Title: Danio rerio aldh3b1 Aldehyde dehydrogenase

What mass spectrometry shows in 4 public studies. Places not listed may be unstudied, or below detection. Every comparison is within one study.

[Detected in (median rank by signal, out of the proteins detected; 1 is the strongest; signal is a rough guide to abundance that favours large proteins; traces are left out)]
  embryo | no. 670 of 3800 (1 study)
  gastrointestinal tract | no. 1000 of 1700 (1 study)
  sperm | no. 2200 of 4700 (1 study)
  larval trunk | no. 3900 of 5700 (1 study)